Proteome of the human Jurkat T-ALL cell line [1-383 of 3449]

Jurkat is a classic human T-cell leukemia line that is widely used to study T-cell receptor signalling. Cells were grown in serum-containing suspension culture, and whole-cell lysate was digested with trypsin and analysed by single-shot label-free LC-MS/MS.

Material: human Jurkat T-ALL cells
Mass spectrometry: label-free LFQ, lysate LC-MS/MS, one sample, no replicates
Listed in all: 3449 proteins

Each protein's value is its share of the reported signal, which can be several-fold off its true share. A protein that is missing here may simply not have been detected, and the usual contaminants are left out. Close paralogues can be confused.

gene	accession	name	amount (%)
ACTG1	P63261	Actin, cytoplasmic 2	3.4
GAPDH/GAPDHS	P04406	Glyceraldehyde-3-phosphate dehydrogenase	2.5
HSP90AA1/HSP90AA5P/HSP90AA2P	P07900	Heat shock protein HSP 90-alpha	2.4
H4C1	P62805	Histone H4	2.4
TUBA1B/TUBA4B	P68363	Tubulin alpha-1B chain	1.8
ENO1	P06733	Alpha-enolase	1.6
HSPA8/HSPA2	P11142	Heat shock cognate 71 kDa protein	1.4
TUBB4B	P68371	Tubulin beta-4B chain	1.3
EEF1A1/EEF1A1P5	P68104	Elongation factor 1-alpha 1	1.2
HSP90AB1/HSP90AB3P	P08238	Heat shock protein HSP 90-beta	1.1
H2AC14/H2AC12/H2AJ/…	Q99878	Histone H2A type 1-J	1
PKM/PKLR	P14618	Pyruvate kinase PKM	1
PGK1/PGK2	P00558	Phosphoglycerate kinase 1	0.94
LCP1	P13796	Plastin-2	0.89
H2BC5	P58876	Histone H2B type 1-D	0.88
PPIA/PPIAL4F/PPIAL4C/…	P62937	Peptidyl-prolyl cis-trans isomerase A	0.85
ALDOA/ALDOB	P04075	Fructose-bisphosphate aldolase A	0.84
LDHA/LDHAL6A/LDHC	P00338	L-lactate dehydrogenase A chain	0.82
PRDX1	Q06830	Peroxiredoxin-1	0.74
HSPD1	P10809	60 kDa heat shock protein, mitochondrial	0.7
VIM/DES/PRPH/…	P08670	Vimentin	0.68
HNRNPA2B1	P22626	Heterogeneous nuclear ribonucleoproteins A2/B1	0.67
TMSB4X	P62328	Thymosin beta-4	0.63
LDHB	P07195	L-lactate dehydrogenase B chain	0.58
HNRNPA1/HNRNPA1L2	P09651	Heterogeneous nuclear ribonucleoprotein A1	0.57
EEF2	P13639	Elongation factor 2	0.56
NCL	P19338	Nucleolin	0.51
H1-2	P16403	Histone H1.2	0.51
TPI1	P60174	Triosephosphate isomerase	0.49
PFN1	P07737	Profilin-1	0.48
MYH9/ACIN1/MYH7/…	P35579	Myosin-9	0.45
H3C1/H3-4/H3-5	P68431	Histone H3.1	0.44
MSN	P26038	Moesin	0.42
CSE1L	P55060	Exportin-2	0.4
HNRNPK	P61978	Heterogeneous nuclear ribonucleoprotein K	0.39
EIF4A1	P60842	Eukaryotic initiation factor 4A-I	0.39
CALR	P27797	Calreticulin	0.37
TUBB/TUBB8B	P07437	Tubulin beta chain	0.37
CFL1	P23528	Cofilin-1	0.36
H1-5	P16401	Histone H1.5	0.36
WDR1	O75083	WD repeat-containing protein 1	0.34
RACK1	P63244	Small ribosomal subunit protein RACK1	0.33
HNRNPU	Q00839	Heterogeneous nuclear ribonucleoprotein U	0.33
ATP5F1B	P06576	ATP synthase F(1) complex subunit beta, mitochondrial	0.33
NME2/NME2P1	P22392	Nucleoside diphosphate kinase B	0.32
YWHAE	P62258	14-3-3 protein epsilon	0.32
GSTP1	P09211	Glutathione S-transferase P	0.31
HMGB1/HMGB1P1	P09429	High mobility group protein B1	0.3
ARHGDIB	P52566	Rho GDP-dissociation inhibitor 2	0.29
GPI	P06744	Glucose-6-phosphate isomerase	0.28
CCT2	P78371	T-complex protein 1 subunit beta	0.28
RAN	P62826	GTP-binding nuclear protein Ran	0.28
TRIM28	Q13263	Transcription intermediary factor 1-beta	0.28
RPL4	P36578	Large ribosomal subunit protein uL4	0.27
CCT3	P49368	T-complex protein 1 subunit gamma	0.27
CCT8	P50990	T-complex protein 1 subunit theta	0.26
NPM1	P06748	Nucleophosmin	0.26
PGAM1/PGAM2/PGAM4	P18669	Phosphoglycerate mutase 1	0.26
HNRNPA3	P51991	Heterogeneous nuclear ribonucleoprotein A3	0.25
SPTBN1	Q01082	Spectrin beta chain, non-erythrocytic 1	0.25
HNRNPC	P07910	Heterogeneous nuclear ribonucleoproteins C1/C2	0.24
ATP5F1A	P25705	ATP synthase F(1) complex subunit alpha, mitochondrial	0.24
HNRNPM	P52272	Heterogeneous nuclear ribonucleoprotein M	0.23
RPSA	P08865	Small ribosomal subunit protein uS2	0.23
TPM3	P06753	Tropomyosin alpha-3 chain	0.23
HNRNPH1	P31943	Heterogeneous nuclear ribonucleoprotein H	0.23
YWHAZ	P63104	14-3-3 protein zeta/delta	0.22
FABP5/FABP5P3	Q01469	Fatty acid-binding protein 5	0.22
GDI2	P50395	Rab GDP dissociation inhibitor beta	0.22
HNRNPD	Q14103	Heterogeneous nuclear ribonucleoprotein D0	0.22
UBA1	P22314	Ubiquitin-like modifier-activating enzyme 1	0.22
HSP90B1/HSP90B2P	P14625	Endoplasmin	0.22
HNRNPL	P14866	Heterogeneous nuclear ribonucleoprotein L	0.22
CCT5	P48643	T-complex protein 1 subunit epsilon	0.21
HSPA5	P11021	Endoplasmic reticulum chaperone BiP	0.21
MDH2	P40926	Malate dehydrogenase, mitochondrial	0.21
IDH2	P48735	Isocitrate dehydrogenase [NADP], mitochondrial	0.2
CLTC	Q00610	Clathrin heavy chain 1	0.2
RPS3A	P61247	Small ribosomal subunit protein eS1	0.2
ADA	P00813	Adenosine deaminase	0.2
LMNB1	P20700	Lamin-B1	0.2
DHX9	Q08211	ATP-dependent RNA helicase A	0.2
PHGDH	O43175	D-3-phosphoglycerate dehydrogenase	0.19
PRKDC	P78527	DNA-dependent protein kinase catalytic subunit	0.19
FLNA	P21333	Filamin-A	0.19
DYNC1H1	Q14204	Cytoplasmic dynein 1 heavy chain 1	0.19
PDIA3	P30101	Protein disulfide-isomerase A3	0.19
RPS8	P62241	Small ribosomal subunit protein eS8	0.19
HSPA9	P38646	Stress-70 protein, mitochondrial	0.19
SPTAN1	Q13813	Spectrin alpha chain, non-erythrocytic 1	0.19
CCT7	Q99832	T-complex protein 1 subunit eta	0.19
EEF1G	P26641	Elongation factor 1-gamma	0.19
STIP1	P31948	Stress-induced-phosphoprotein 1	0.19
TCP1	P17987	T-complex protein 1 subunit alpha	0.19
TUBB8	Q3ZCM7	Tubulin beta-8 chain	0.18
TKT	P29401	Transketolase	0.18
XRCC6	P12956	X-ray repair cross-complementing protein 6	0.18
RPL7A	P62424	Large ribosomal subunit protein eL8	0.18
CALM3/CALM2/CALM1/…	P0DP25	Calmodulin-3	0.18
PAICS	P22234	Bifunctional phosphoribosylaminoimidazole carboxylase/phosphoribosylaminoimidazole succinocarboxamide synthetase	0.18
VDAC1	P21796	Non-selective voltage-gated ion channel VDAC1	0.17
PCNA	P12004	Proliferating cell nuclear antigen	0.17
HSPA4	P34932	Heat shock 70 kDa protein 4	0.17
XRCC5	P13010	X-ray repair cross-complementing protein 5	0.17
RPL6	Q02878	Large ribosomal subunit protein eL6	0.17
HSPE1	P61604	10 kDa heat shock protein, mitochondrial	0.16
SFPQ	P23246	Splicing factor, proline- and glutamine-rich	0.16
DDX17	Q92841	Probable ATP-dependent RNA helicase DDX17	0.16
RPS3	P23396	Small ribosomal subunit protein uS3	0.16
PTBP1	P26599	Polypyrimidine tract-binding protein 1	0.16
SLC25A5/SLC25A31	P05141	ADP/ATP translocase 2	0.16
RPLP2/RPLP1	P05387	Large ribosomal subunit protein P2	0.16
PA2G4	Q9UQ80	Proliferation-associated protein 2G4	0.16
STMN1	P16949	Stathmin	0.16
YBX1	P67809	Y-box-binding protein 1	0.16
MIF	P14174	Macrophage migration inhibitory factor	0.16
RPL5	P46777	Large ribosomal subunit protein uL18	0.15
CCT4	P50991	T-complex protein 1 subunit delta	0.15
PPA1	Q15181	Inorganic pyrophosphatase	0.14
ANXA6	P08133	Annexin A6	0.14
PCBP2	Q15366	Poly(rC)-binding protein 2	0.14
RPL7	P18124	Large ribosomal subunit protein uL30	0.14
DDX39B	Q13838	Spliceosome RNA helicase DDX39B	0.14
ATIC	P31939	Bifunctional purine biosynthesis protein ATIC	0.14
RCC2	Q9P258	Protein RCC2	0.14
RPL10A	P62906	Large ribosomal subunit protein uL1	0.14
MCM2	P49736	DNA replication licensing factor MCM2	0.14
ILF3	Q12906	Interleukin enhancer-binding factor 3	0.14
RPL3/RPL3L	P39023	Large ribosomal subunit protein uL3	0.14
FLNB	O75369	Filamin-B	0.14
RPL12	P30050	Large ribosomal subunit protein uL11	0.14
FKBP4	Q02790	Peptidyl-prolyl cis-trans isomerase FKBP4	0.14
PSAT1	Q9Y617	Phosphoserine aminotransferase	0.14
H2BC21/H2BC11/H2BC3/…	Q16778	Histone H2B type 2-E	0.13
HINT1	P49773	Adenosine 5'-monophosphoramidase HINT1	0.13
PABPC1/PABPC3/PABPC1L	P11940	Polyadenylate-binding protein 1	0.13
CCT6A	P40227	T-complex protein 1 subunit zeta	0.13
RPLP0/RPLP0P6	P05388	Large ribosomal subunit protein uL10	0.13
RBBP4	Q09028	Histone-binding protein RBBP4	0.13
RPS12	P25398	Small ribosomal subunit protein eS12	0.13
RPL27	P61353	Large ribosomal subunit protein eL27	0.13
SOD1	P00441	Superoxide dismutase [Cu-Zn]	0.13
RPL13	P26373	Large ribosomal subunit protein eL13	0.13
NAP1L1	P55209	Nucleosome assembly protein 1-like 1	0.13
EPRS1	P07814	Bifunctional glutamate/proline--tRNA ligase	0.13
CACYBP	Q9HB71	Calcyclin-binding protein	0.13
CORO1A	P31146	Coronin-1A	0.13
SLC3A2	P08195	Amino acid transporter heavy chain SLC3A2	0.13
PARK7	Q99497	Parkinson disease protein 7	0.13
MCM6	Q14566	DNA replication licensing factor MCM6	0.13
TLN1	Q9Y490	Talin-1	0.13
RPS4X	P62701	Small ribosomal subunit protein eS4, X isoform	0.12
EEF1D	P29692	Elongation factor 1-delta	0.12
EIF5A/EIF5AL1/EIF5A2	P63241	Eukaryotic translation initiation factor 5A-1	0.12
MTHFD1	P11586	C-1-tetrahydrofolate synthase, cytoplasmic	0.12
VCP	P55072	Transitional endoplasmic reticulum ATPase	0.12
NONO	Q15233	Non-POU domain-containing octamer-binding protein	0.12
KPNB1	Q14974	Importin subunit beta-1	0.12
IMPDH2	P12268	Inosine-5'-monophosphate dehydrogenase 2	0.12
ACLY	P53396	ATP-citrate synthase	0.12
PGD	P52209	6-phosphogluconate dehydrogenase, decarboxylating	0.12
PFKP	Q01813	ATP-dependent 6-phosphofructokinase, platelet type	0.12
MCM7	P33993	DNA replication licensing factor MCM7	0.12
CAPZA1	P52907	F-actin-capping protein subunit alpha-1	0.11
RPS2	P15880	Small ribosomal subunit protein uS5	0.11
GANAB	Q14697	Neutral alpha-glucosidase AB	0.11
GOT2	P00505	Aspartate aminotransferase, mitochondrial	0.11
RPS18	P62269	Small ribosomal subunit protein uS13	0.11
PAK2	Q13177	Serine/threonine-protein kinase PAK 2	0.11
MCM4/MCM8	P33991	DNA replication licensing factor MCM4	0.11
P4HB	P07237	Protein disulfide-isomerase	0.11
SYNCRIP	O60506	Heterogeneous nuclear ribonucleoprotein Q	0.11
RPS9	P46781	Small ribosomal subunit protein uS4	0.11
TUBB2A	Q13885	Tubulin beta-2A chain	0.11
RPL30	P62888	Large ribosomal subunit protein eL30	0.11
KHSRP	Q92945	Far upstream element-binding protein 2	0.11
MYH10	P35580	Myosin-10	0.11
HMGB2	P26583	High mobility group protein B2	0.11
NASP	P49321	Nuclear autoantigenic sperm protein	0.11
CAPZB	P47756	F-actin-capping protein subunit beta	0.11
RPL18	Q07020	Large ribosomal subunit protein eL18	0.11
PARP1	P09874	Poly [ADP-ribose] polymerase 1	0.11
DDX5	P17844	Probable ATP-dependent RNA helicase DDX5	0.11
MDH1	P40925	Malate dehydrogenase, cytoplasmic	0.11
PRPF19	Q9UMS4	Pre-mRNA-processing factor 19	0.1
PEBP1	P30086	Phosphatidylethanolamine-binding protein 1	0.1
TMPO	P42166	Lamina-associated polypeptide 2, isoform alpha	0.1
RPS13	P62277	Small ribosomal subunit protein uS15	0.1
ANP32A/ANP32D/ANP32CP	P39687	Acidic leucine-rich nuclear phosphoprotein 32 family member A	0.1
MCM5	P33992	DNA replication licensing factor MCM5	0.1
MCM3	P25205	DNA replication licensing factor MCM3	0.099
YWHAQ	P27348	14-3-3 protein theta	0.099
SUPT16H	Q9Y5B9	FACT complex subunit SPT16	0.098
RANBP1	P43487	Ran-specific GTPase-activating protein	0.098
DIAPH1	O60610	Protein diaphanous homolog 1	0.097
TAGLN2/TAGLN3	P37802	Transgelin-2	0.097
ARHGDIA	P52565	Rho GDP-dissociation inhibitor 1	0.096
MATR3	P43243	Matrin-3	0.096
SSRP1	Q08945	FACT complex subunit SSRP1	0.095
ST13/ST13P4/ST13P5	P50502	Hsc70-interacting protein	0.095
RPS27A/UBB/UBC	P62979	Ubiquitin-ribosomal protein eS31 fusion protein	0.094
FASN	P49327	Fatty acid synthase	0.093
RPS16	P62249	Small ribosomal subunit protein uS9	0.092
PTGES3	Q15185	Prostaglandin E synthase 3	0.091
PTMA	P06454	Prothymosin alpha	0.091
ELAVL1/ELAVL2/ELAVL4	Q15717	ELAV-like protein 1	0.091
CAD/CPS1	P27708	Multifunctional protein CAD	0.09
DARS1	P14868	Aspartate--tRNA ligase, cytoplasmic	0.09
RPS19	P39019	Small ribosomal subunit protein eS19	0.09
IPO5	O00410	Importin-5	0.09
NUDC	Q9Y266	Nuclear migration protein nudC	0.09
ACTN4/ACTN3	O43707	Alpha-actinin-4	0.089
DNAJC13	O75165	DnaJ homolog subfamily C member 13	0.089
RPL17	P18621	Large ribosomal subunit protein uL22	0.089
PRDX3	P30048	Thioredoxin-dependent peroxide reductase, mitochondrial	0.088
AHCY	P23526	Adenosylhomocysteinase	0.088
RPS6	P62753	Small ribosomal subunit protein eS6	0.087
TALDO1	P37837	Transaldolase	0.087
HNRNPA0	Q13151	Heterogeneous nuclear ribonucleoprotein A0	0.087
FUS	P35637	RNA-binding protein FUS	0.086
MYL6	P60660	Myosin light polypeptide 6	0.085
SF3B1	O75533	Splicing factor 3B subunit 1	0.085
RBMX/RBMXL2/RCOR2	P38159	RNA-binding motif protein, X chromosome	0.084
FBL	P22087	rRNA 2'-O-methyltransferase fibrillarin	0.084
CANX	P27824	Calnexin	0.084
YARS1	P54577	Tyrosine--tRNA ligase, cytoplasmic	0.084
FUBP1	Q96AE4	Far upstream element-binding protein 1	0.083
RBBP7	Q16576	Histone-binding protein RBBP7	0.083
IARS1	P41252	Isoleucine--tRNA ligase, cytoplasmic	0.082
MACROH2A1	O75367	Core histone macro-H2A.1	0.082
ALYREF	Q86V81	THO complex subunit 4	0.082
TUFM	P49411	Elongation factor Tu, mitochondrial	0.082
PRPS2	P11908	Ribose-phosphate pyrophosphokinase 2	0.081
HNRNPF	P52597	Heterogeneous nuclear ribonucleoprotein F	0.081
CAP1/CAP2	Q01518	Adenylyl cyclase-associated protein 1	0.081
EIF2S3/EIF2S3B	P41091	Eukaryotic translation initiation factor 2 subunit 3	0.081
SF3B3	Q15393	Splicing factor 3B subunit 3	0.08
DPYSL2	Q16555	Dihydropyrimidinase-related protein 2	0.08
RPS11	P62280	Small ribosomal subunit protein uS17	0.079
VDAC2	P45880	Non-selective voltage-gated ion channel VDAC2	0.079
RAC1	P63000	Ras-related C3 botulinum toxin substrate 1	0.079
CAND1/CAND2	Q86VP6	Cullin-associated NEDD8-dissociated protein 1	0.079
RPL9	P32969	Large ribosomal subunit protein uL6	0.079
PRPF8	Q6P2Q9	Pre-mRNA-processing-splicing factor 8	0.078
PSMA6	P60900	Proteasome subunit alpha type-6	0.078
SRSF3	P84103	Serine/arginine-rich splicing factor 3	0.078
RPS14	P62263	Small ribosomal subunit protein uS11	0.078
RPL10/RPL10L	P27635	Large ribosomal subunit protein uL16	0.077
PSME1	Q06323	Proteasome activator complex subunit 1	0.077
TXN	P10599	Thioredoxin	0.077
RPL21	P46778	Large ribosomal subunit protein eL21	0.076
PSMA1	P25786	Proteasome subunit alpha type-1	0.076
RPL8	P62917	Large ribosomal subunit protein uL2	0.076
RPL23	P62829	Large ribosomal subunit protein uL14	0.076
PSMA5	P28066	Proteasome subunit alpha type-5	0.076
PSMA7/PSMA8	O14818	Proteasome subunit alpha type-7	0.076
ARF1/ARF3	P84077	ADP-ribosylation factor 1	0.075
SHMT2	P34897	Serine hydroxymethyltransferase, mitochondrial	0.075
G3BP1	Q13283	Ras GTPase-activating protein-binding protein 1	0.075
TBCA	O75347	Tubulin-specific chaperone A	0.075
LRPPRC	P42704	Leucine-rich PPR motif-containing protein, mitochondrial	0.075
SF3B2	Q13435	Splicing factor 3B subunit 2	0.075
SNRNP200	O75643	U5 small nuclear ribonucleoprotein 200 kDa helicase	0.075
GMPS	P49915	GMP synthase [glutamine-hydrolyzing]	0.075
COTL1	Q14019	Coactosin-like protein	0.074
HNRNPR	O43390	Heterogeneous nuclear ribonucleoprotein R	0.074
PRDX6	P30041	Peroxiredoxin-6	0.074
PPP2R1A	P30153	Serine/threonine-protein phosphatase 2A 65 kDa regulatory subunit A alpha isoform	0.074
SNRPD3	P62318	Small nuclear ribonucleoprotein Sm D3	0.073
H2AZ2/H2AZ1	Q71UI9	Histone H2A.V	0.073
AARS1	P49588	Alanine--tRNA ligase, cytoplasmic	0.073
PDIA4	P13667	Protein disulfide-isomerase A4	0.072
CLIC1	O00299	Chloride intracellular channel protein 1	0.072
MAPRE1	Q15691	Microtubule-associated protein RP/EB family member 1	0.072
CBX3	Q13185	Chromobox protein homolog 3	0.071
SND1	Q7KZF4	Staphylococcal nuclease domain-containing protein 1	0.071
FKBP1A	P62942	Peptidyl-prolyl cis-trans isomerase FKBP1A	0.071
TOP2A	P11388	DNA topoisomerase 2-alpha	0.07
GLUD1/GLUD2	P00367	Glutamate dehydrogenase 1, mitochondrial	0.07
DHX15	O43143	ATP-dependent RNA helicase DHX15	0.07
PCBP1/PCBP4	Q15365	Poly(rC)-binding protein 1	0.07
IQGAP1	P46940	Ras GTPase-activating-like protein IQGAP1	0.07
EEF1B2	P24534	Elongation factor 1-beta	0.069
ACOT7/ACOT7L	O00154	Cytosolic acyl coenzyme A thioester hydrolase	0.069
TPT1/TPT1P8	P13693	Translationally-controlled tumor protein	0.068
GART	P22102	Trifunctional purine biosynthetic protein adenosine-3	0.068
EIF4A3	P38919	Eukaryotic initiation factor 4A-III	0.068
MYL12A/MYL12B/MYL9	P19105	Myosin regulatory light chain 12A	0.068
LARS1	Q9P2J5	Leucine--tRNA ligase, cytoplasmic	0.067
PRKCSH	P14314	Glucosidase 2 subunit beta	0.067
TFRC	P02786	Transferrin receptor protein 1	0.067
PRMT1/PRMT8	Q99873	Protein arginine N-methyltransferase 1	0.067
RPS25	P62851	Small ribosomal subunit protein eS25	0.066
VAT1	Q99536	Synaptic vesicle membrane protein VAT-1 homolog	0.066
SET	Q01105	Protein SET	0.066
RPL14	P50914	Large ribosomal subunit protein eL14	0.066
PNP	P00491	Purine nucleoside phosphorylase	0.065
PSMD2	Q13200	26S proteasome non-ATPase regulatory subunit 2	0.065
DUT	P33316	Deoxyuridine 5'-triphosphate nucleotidohydrolase, mitochondrial	0.065
EIF3A	Q14152	Eukaryotic translation initiation factor 3 subunit A	0.065
FH	P07954	Fumarate hydratase, mitochondrial	0.065
MYO1G	B0I1T2	Unconventional myosin-Ig	0.064
TMSB10	P63313	Thymosin beta-10	0.064
RPS20	P60866	Small ribosomal subunit protein uS10	0.063
KARS1	Q15046	Lysine--tRNA ligase	0.063
AKR1B1/AKR1B15	P15121	Aldo-keto reductase family 1 member B1	0.063
TOP1	P11387	DNA topoisomerase 1	0.062
YWHAB	P31946	14-3-3 protein beta/alpha	0.062
PTPRC	P08575	Receptor-type tyrosine-protein phosphatase C	0.062
UPF1	Q92900	Regulator of nonsense transcripts 1	0.062
RPN1	P04843	Dolichyl-diphosphooligosaccharide--protein glycosyltransferase subunit 1	0.061
MTPN	P58546	Myotrophin	0.061
PPP2CA	P67775	Serine/threonine-protein phosphatase 2A catalytic subunit alpha isoform	0.061
RPL23A	P62750	Large ribosomal subunit protein uL23	0.061
ILF2	Q12905	Interleukin enhancer-binding factor 2	0.061
SUB1	P53999	Activated RNA polymerase II transcriptional coactivator p15	0.061
HYOU1/TEX15	Q9Y4L1	Hypoxia up-regulated protein 1	0.061
YWHAG	P61981	14-3-3 protein gamma	0.06
RPL32	P62910	Large ribosomal subunit protein eL32	0.06
DDB1	Q16531	DNA damage-binding protein 1	0.06
RPL18A	Q02543	Large ribosomal subunit protein eL20	0.06
EIF3B	P55884	Eukaryotic translation initiation factor 3 subunit B	0.059
TPM4	P67936	Tropomyosin alpha-4 chain	0.058
PPIB	P23284	Peptidyl-prolyl cis-trans isomerase B	0.058
HNRNPDL	O14979	Heterogeneous nuclear ribonucleoprotein D-like	0.058
GARS1	P41250	Glycine--tRNA ligase	0.058
HSPH1	Q92598	Heat shock protein 105 kDa	0.058
CHD4	Q14839	Chromodomain-helicase-DNA-binding protein 4	0.058
SEPTIN7/SEPTIN14	Q16181	Septin-7	0.057
RUVBL2	Q9Y230	RuvB-like 2	0.057
RUVBL1	Q9Y265	RuvB-like 1	0.057
PSMD1	Q99460	26S proteasome non-ATPase regulatory subunit 1	0.057
SRSF1	Q07955	Serine/arginine-rich splicing factor 1	0.057
SEPTIN9	Q9UHD8	Septin-9	0.056
EFTUD2	Q15029	116 kDa U5 small nuclear ribonucleoprotein component	0.055
RPS21	P63220	Small ribosomal subunit protein eS21	0.055
RPS15A	P62244	Small ribosomal subunit protein uS8	0.055
C1QBP	Q07021	Complement component 1 Q subcomponent-binding protein, mitochondrial	0.055
HDGF	P51858	Hepatoma-derived growth factor	0.055
EIF4G1/C7orf57	Q04637	Eukaryotic translation initiation factor 4 gamma 1	0.055
H2AC6/H2AC25/H2AC4	Q93077	Histone H2A type 1-C	0.055
COPA	P53621	Coatomer subunit alpha	0.055
PPP1CA	P62136	Serine/threonine-protein phosphatase PP1-alpha catalytic subunit	0.055
RPL15	P61313	Large ribosomal subunit protein eL15	0.054
SNRPF	P62306	Small nuclear ribonucleoprotein F	0.054
IFI16	Q16666	Gamma-interferon-inducible protein 16	0.054
RPL11	P62913	Large ribosomal subunit protein uL5	0.054
SNRPD2	P62316	Small nuclear ribonucleoprotein Sm D2	0.054
ACTN1/ACTN2	P12814	Alpha-actinin-1	0.054
ERH	P84090	Enhancer of rudimentary homolog	0.053
CTPS1	P17812	CTP synthase 1	0.053
CCAR2	Q8N163	Cell cycle and apoptosis regulator protein 2	0.053
RHOA/RHOB	P61586	Transforming protein RhoA	0.052
GNB1/GNB3	P62873	Guanine nucleotide-binding protein G(I)/G(S)/G(T) subunit beta-1	0.052
EIF2S1	P05198	Eukaryotic translation initiation factor 2 subunit 1	0.052
RPL35	P42766	Large ribosomal subunit protein uL29	0.052
MAT2A/MAT1A	P31153	S-adenosylmethionine synthase isoform type-2	0.051
SEPTIN6	Q14141	Septin-6	0.051
ESD	P10768	S-formylglutathione hydrolase	0.05
CAPG	P40121	Macrophage-capping protein	0.05
ANP32B	Q92688	Acidic leucine-rich nuclear phosphoprotein 32 family member B	0.05
DDX3X/DDX4	O00571	ATP-dependent RNA helicase DDX3X	0.05
VDAC3	Q9Y277	Non-selective voltage-gated ion channel VDAC3	0.05
RPA1	P27694	Replication protein A 70 kDa DNA-binding subunit	0.05
HDAC1	Q13547	Histone deacetylase 1	0.05
SERBP1	Q8NC51	SERPINE1 mRNA-binding protein 1	0.05
PSAP	P07602	Prosaposin	0.049
EIF3C	Q99613	Eukaryotic translation initiation factor 3 subunit C	0.049
SNRPB	P14678	Small nuclear ribonucleoprotein-associated proteins B and B'	0.049
HSD17B10	Q99714	3-hydroxyacyl-CoA dehydrogenase type-2	0.049
XPO1	O14980	Exportin-1	0.049
ATP1A1/ATP1A2/ATP1A4/…	P05023	Sodium/potassium-transporting ATPase subunit alpha-1	0.049
BANF1	O75531	Barrier-to-autointegration factor	0.049
UBE2N/UBE2NL	P61088	Ubiquitin-conjugating enzyme E2 N	0.048
RPL36	Q9Y3U8	Large ribosomal subunit protein eL36	0.048
HNRNPH3	P31942	Heterogeneous nuclear ribonucleoprotein H3	0.047
PRDX2	P32119	Peroxiredoxin-2	0.047
ANXA1	P04083	Annexin A1	0.047
SSB	P05455	Lupus La protein	0.047
TARS1	P26639	Threonine--tRNA ligase 1, cytoplasmic	0.046
BOLA2	Q9H3K6	BolA-like protein 2	0.046
PSMA3	P25788	Proteasome subunit alpha type-3	0.046
GLO1	Q04760	Lactoylglutathione lyase	0.046

HSP90-alpha, glycolytic enzymes, vimentin and the leukocyte proteins plastin-2 and ARHGDIB are among the most abundant proteins. These are the proteins expected in a proliferating T lymphoblast.